TCDM_13853 (Signal peptidase complex catalytic subunit SEC11) in Trypanosoma cruzi

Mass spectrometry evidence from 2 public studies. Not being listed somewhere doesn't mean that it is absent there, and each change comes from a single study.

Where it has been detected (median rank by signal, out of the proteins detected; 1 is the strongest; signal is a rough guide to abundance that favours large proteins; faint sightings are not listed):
• cultured cells [rank 2000 of 3400 (2 studies)]
• cultured cells (Trypanosoma cruzi with Rattus norvegicus) [rank 2200 of 3100 (1 study)]

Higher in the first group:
• Trypanosoma cruzi Sylvio X10 cell culture-derived trypomastigotes from infected H9-C2 cardiomyocyte cultures vs Trypanosoma cruzi Sylvio X10 epimastigotes from axenic culture | cell-derived trypomastigotes vs epimastigotes | 2.6× (n=4)